Title: CHMP4B, Charged multivesicular body protein 4B, Equus caballus [F6V2B6]

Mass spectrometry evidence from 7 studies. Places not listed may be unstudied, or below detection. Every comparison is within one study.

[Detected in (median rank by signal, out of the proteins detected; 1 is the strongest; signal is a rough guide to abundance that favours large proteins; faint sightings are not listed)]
* dental pulp  no. 410 of 880 (1 study)
* articular cartilage  no. 890 of 3000 (1 study)
* superficial digital flexor tendon  no. 1300 of 4600 (1 study)
* deep digital flexor tendon  no. 1400 of 3900 (1 study)
* common digital extensor tendon  no. 1500 of 3800 (1 study)
* left atrium  no. 1600 of 3500 (2 studies, 1200 to 2000)
* right ventricle  no. 1900 of 4600 (1 study)
* left ventricle  no. 2000 of 4500 (1 study)
* myofibroblasts  no. 1800 of 3200 (1 study)
* right atrium  no. 2100 of 3900 (2 studies, 2100 to 2200)